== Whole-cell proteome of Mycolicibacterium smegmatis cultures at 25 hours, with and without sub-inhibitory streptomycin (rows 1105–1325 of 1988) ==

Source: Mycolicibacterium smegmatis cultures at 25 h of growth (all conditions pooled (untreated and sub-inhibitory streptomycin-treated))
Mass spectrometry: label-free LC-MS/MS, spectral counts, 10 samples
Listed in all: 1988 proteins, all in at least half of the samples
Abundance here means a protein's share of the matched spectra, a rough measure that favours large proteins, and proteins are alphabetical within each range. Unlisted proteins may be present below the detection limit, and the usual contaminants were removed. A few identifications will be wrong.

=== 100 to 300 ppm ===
ackA (Acetate kinase); acpS (Holo-[acyl-carrier-protein] synthase); alr (Alanine racemase); arcA (arginine deiminase); aroG (Phospho-2-dehydro-3-deoxyheptonate aldolase AroG); cobA (uroporphyrin-III C-methyltransferase); cobM (precorrin-4 C11-methyltransferase); dapF (Diaminopimelate epimerase); dthD (D-threitol dehydrogenase); dxs (1-deoxy-D-xylulose-5-phosphate synthase); eutC (ethanolamine ammonia-lyase, light chain).
fasR (HTH-type transcriptional activator FasR); fbiA (Phosphoenolpyruvate transferase); FdxA (putative ferredoxin FdxA); folK (2-amino-4-hydroxy-6- hydroxymethyldihydropteridine pyrophosphokinase); glgM (Alpha-maltose-1-phosphate synthase); glmU (Bifunctional protein GlmU); hisE (Phosphoribosyl-ATP pyrophosphatase); hpt (hypoxanthine phosphoribosyltransferase); hutU (Urocanate hydratase); infA (Translation initiation factor IF-1); katA (catalase KatA).
ksdD (3-oxosteroid 1-dehydrogenase); lepB (signal peptidase I); map (methionine aminopeptidase, type I); mnmA (tRNA-specific 2-thiouridylase MnmA); moaC (molybdenum cofactor biosynthesis protein C); MSMEG_0007 (DUF3566 domain-containing protein); MSMEG_0078 (ESX-1 secretion-associated protein EspA/EspE-like domain-containing protein); MSMEG_0086 (1-phosphofructokinase); MSMEG_0091 (putative transcriptional regulator); MSMEG_0092 (probable transcriptional regulatory protein); MSMEG_0114 (extracellular solute-binding protein, family protein 3).
MSMEG_0143 (probable conserved mce associated membrane protein); MSMEG_0231 (Thiamine-binding protein domain-containing protein); MSMEG_0251 (NYN domain-containing protein); MSMEG_0257 (acyl-CoA synthase); MSMEG_0261 (p40 protein); MSMEG_0272 (propanediol utilization protein PduA); MSMEG_0284 (ribosyldihydronicotinamide dehydrogenase (quinone)); MSMEG_0320 (putative phosphotriesterase); MSMEG_0339 (FMN-dependent monooxygenase); MSMEG_0356 (acetyltransferase); MSMEG_0404 (sigma associated protein).
MSMEG_0409 (Condensation domain protein); MSMEG_0416 (Uncharacterized protein); MSMEG_0418 (succinate dehydrogenase flavoprotein subunit); MSMEG_0443 (Hydrolase, carbon-nitrogen family protein); MSMEG_0455 (aldehyde dehydrogenase); MSMEG_0472 (putative lipoprotein); MSMEG_0532 (transcriptional regulator, TetR family protein); MSMEG_0580 (Acyl-CoA thioesterase); MSMEG_0628 (amidohydrolase family protein); MSMEG_0640 (oligopeptide transport ATP-binding protein OppD); MSMEG_0743 (xanthine dehydrogenase).
MSMEG_0775 (metallo-beta-lactamase superfamily protein); MSMEG_0806 (Hydrolase); MSMEG_0834 (tuberculin related peptide); MSMEG_0858 (cell division control protein Cdc48); MSMEG_0863 (short chain dehydrogenase); MSMEG_0887 (Chorismate synthase); MSMEG_0900 (eptc-inducible aldehyde dehydrogenase); MSMEG_0938 (DUF3109 family protein); MSMEG_0944 (DNA binding domain, excisionase family protein); MSMEG_0978 (Aminotransferase, class V superfamily protein); MSMEG_0987 (Transmembrane protein).
MSMEG_1021 (Glyoxalase/bleomycin resistance protein/dioxygenase); MSMEG_1030 (Monooxygenase); MSMEG_1053 (Pyrrolo-quinoline quinone repeat domain-containing protein); MSMEG_1076 (Acid stress chaperone HdeA); MSMEG_1089 (Uncharacterized protein); MSMEG_1098 (acyl-CoA synthase); MSMEG_1157 (short chain dehydrogenase); MSMEG_1215 (serine/threonine-protein kinase PknE, putative); MSMEG_1216 (ABC-type transport system periplasmic substrate-binding protein); MSMEG_1260 (Uncharacterized protein); MSMEG_1550 (PduH protein).
MSMEG_1637 (periplasmic sensor signal transduction histidine kinase); MSMEG_1712 (ABC transporter periplasmic-binding protein YtfQ); MSMEG_1749 (putative monooxygenase); MSMEG_1887 (PASTA domain-containing protein); MSMEG_1932 (MmpS3 protein); MSMEG_1936 (Peptidase metallopeptidase domain-containing protein); MSMEG_1981 (Deazaflavin-dependent nitroreductase family protein); MSMEG_2007 (putative HpcE protein); MSMEG_2064 (two-component system response regulator); MSMEG_2066 (SnoaL-like domain-containing protein); MSMEG_2073 (CAIB/BAIF family protein).
MSMEG_2163 (aldehyde dehydrogenase); MSMEG_2176 (Peptidyl-tRNA hydrolase); MSMEG_2192 (PAS domain-containing protein); MSMEG_2350 (Probable S-adenosylmethionine-dependent methyltransferase MSMEG_2350/MSMEI_2290); MSMEG_2357 (cysteine desulfurase); MSMEG_2446 (DUF2237 domain-containing protein); MSMEG_2467 (Transketolase, central region); MSMEG_2488 ([NADP+] succinate-semialdehyde dehydrogenase); MSMEG_2500 (Uncharacterized protein); MSMEG_2595 (gamma-glutamylisopropylamide synthetase); MSMEG_2614 (ElaA protein).
MSMEG_2622 (Conserved hypothetical alanine rich protein); MSMEG_2623 (Tat (twin-arginine translocation) pathway signal sequence domain protein); MSMEG_2630 (DHH family protein); MSMEG_2648 (Sfp-type phosphopantetheinyl transferase); MSMEG_2728 (glutamate transport ATP-binding protein GluA); MSMEG_2800 (NADPH-dependent fmn reductase); MSMEG_2999 (conserved protein); MSMEG_3026 (Putative pre-16S rRNA nuclease); MSMEG_3041 (thiopurine S-methyltransferase (tpmt) superfamily protein); MSMEG_3112 (estradiol 17-beta-dehydrogenase 8); MSMEG_3140 (ABC transporter ATP-binding protein, possibly in EF-3 subfamily protein).
MSMEG_3226 (glutamate synthase, NADH/nadph, small subunit); MSMEG_3253 (SalK); MSMEG_3477 (possible inv protein); MSMEG_3478 (tena/thi-4 family protein); MSMEG_3514 (Uncharacterized protein); MSMEG_3569 (EthD domain-containing protein); MSMEG_3576 (alpha-amylase 3); MSMEG_3604 (sorbitol utilization protein SOU2); MSMEG_3608 (acetyl-CoA acetyltransferase); MSMEG_3678 (Uncharacterized protein); MSMEG_3752 (Uncharacterized protein).
MSMEG_3804 (Phage shock protein A (IM30)); MSMEG_3872 (precorrin-8X methylmutase); MSMEG_3880 (nitrilase/cyanide hydratase and apolipoprotein N-acyltransferase); MSMEG_3884 (DUF4333 domain-containing protein); MSMEG_3903 (Low molecular weight antigen MTB12); MSMEG_3906 (tRNA (adenine-N(1)-)-methyltransferase); MSMEG_3908 (Thioesterase); MSMEG_4014 (N-carbamoyl-L-amino acid amidohydrolase); MSMEG_4115 (3-hydroxybutyryl-CoA dehydrogenase); MSMEG_4116 (3-hydroxybutyryl-CoA dehydrogenase); MSMEG_4117 (2-deoxy-D-gluconate 3-dehydrogenase).
MSMEG_4121 (GntR-family protein transcriptional regulator); MSMEG_4176 (Activator of Hsp90 ATPase homologue 1/2-like C-terminal domain-containing protein); MSMEG_4188 (short chain dehydrogenase); MSMEG_4196 (LppL protein); MSMEG_4199 (Phospholipid-binding protein, PBP family); MSMEG_4214 (glutamine amidotransferase); MSMEG_4220 (Pyridoxal phosphate homeostasis protein); MSMEG_4265 (MmpS3 protein); MSMEG_4275 (nicotinate-nucleotide--dimethylbenzimidazole phosphoribosyltransferase); MSMEG_4308 (5'-nucleotidase); MSMEG_4309 (Low molecular weight protein-tyrosine-phosphatase).
MSMEG_4330 (short chain dehydrogenase); MSMEG_4349 (Conserved hypothetical proline rich protein); MSMEG_4358 (D-beta-hydroxybutyrate dehydrogenase); MSMEG_4538 (cysteine desulphurase, SufS); MSMEG_4652 (D-oliose 4-ketoreductase); MSMEG_4661 (sugar kinase, ribokinase family protein); MSMEG_4662 (deoxyribose-phosphate aldolase superfamily protein); MSMEG_4685 (oxidoreductase); MSMEG_4715 (acyl-CoA dehydrogenase); MSMEG_4847 (transcriptional regulator, TetR family protein); MSMEG_4909 (Uncharacterized protein).
MSMEG_4975 (flavin-nucleotide-binding protein); MSMEG_4977 (3'(2'),5-bisphosphonucleoside 3'(2')-phosphohydrolase); MSMEG_5042 (ATP-dependent rna helicase, dead/deah box family protein); MSMEG_5048 (EcsC protein family protein); MSMEG_5068 (Mrp protein); MSMEG_5118 (nudix hydrolase); MSMEG_5164 (zinc-binding alcohol dehydrogenase family protein); MSMEG_5209 (Hydrolase, alpha/beta fold family protein); MSMEG_5245 (universal stress protein family protein); MSMEG_5285 (Phospholipase, patatin family protein); MSMEG_5330 (SIS domain protein).
MSMEG_5342 (DUF8129 domain-containing protein); MSMEG_5490 (Exopolyphosphatase); MSMEG_5521 (acetyl-CoA acetyltransferase); MSMEG_5557 (Secreted protein); MSMEG_5568 (clavaldehyde dehydrogenase); MSMEG_5592 (Luciferase-like domain-containing protein); MSMEG_5615 (DUF985 domain-containing protein); MSMEG_5645 (ABC transporter domain-containing protein); MSMEG_5664 (binding protein); MSMEG_5681 (probable ferredoxin/ferredoxin--NADP reductase); MSMEG_5690 (Cyclase/dehydrase).
MSMEG_5696 ('Cold-shock' DNA-binding domain protein); MSMEG_5706 (DNA or RNA helicase of superfamily protein II); MSMEG_5750 (Uncharacterized protein); MSMEG_5784 (transcriptional regulatory protein); MSMEG_5878 (serine esterase, cutinase family protein); MSMEG_5922 (lipid-transfer protein); MSMEG_5923 (acetyl-CoA acetyltransferase); MSMEG_5927 (Uncharacterized protein); MSMEG_6002 (coenzyme A transferase, subunit A); MSMEG_6041 (putative acyl-CoA dehydrogenase); MSMEG_6078 (LpqE protein).
MSMEG_6107 (limonene 1,2-monooxygenase); MSMEG_6182 (Transmembrane protein); MSMEG_6193 (anion-transporting ATPase); MSMEG_6203 (cysteine synthase/cystathionine beta-synthase family protein); MSMEG_6208 (palmitoyl-CoA hydrolase); MSMEG_6214 (GatB/Yqey domain protein); MSMEG_6219 (ATPase family protein associated with various cellular activities (AAA)); MSMEG_6243 (response regulator receiver domain protein); MSMEG_6278 (metallo-beta-lactamase superfamily protein, putative); MSMEG_6283 (FAD binding domain protein); MSMEG_6352 (DUF4334 domain-containing protein).
MSMEG_6362 (quinone oxidoreductase); MSMEG_6486 (Oxidoreductase, FAD/FMN-binding); MSMEG_6541 (anti-sigma factor antagonist); MSMEG_6601 (Protein kinase); MSMEG_6602 (oxidoreductase); MSMEG_6628 (transcriptional regulator, TetR family protein); MSMEG_6662 (short chain dehydrogenase); MSMEG_6790 (AP endonuclease, family protein 2); MSMEG_6802 (ABC transporter ATP-binding protein); MSMEG_6874 (aldehyde dehydrogenase); MSMEG_6929 (integral membrane protein MviN, putative).
murA (UDP-N-acetylglucosamine 1-carboxyvinyltransferase); murB (UDP-N-acetylenolpyruvoylglucosamine reductase); pE (Acyltransferase PE); pknA (serine/threonine protein kinase PknA); purM (phosphoribosylformylglycinamidine cyclo-ligase); ruvA (Holliday junction branch migration complex subunit RuvA); secD (protein-export membrane protein SecD); thrB (Homoserine kinase); whiA (Probable cell division protein WhiA); whiB2 (Transcriptional regulator WhiB2); yajC (preprotein translocase, YajC subunit).
ybeY (Endoribonuclease YbeY).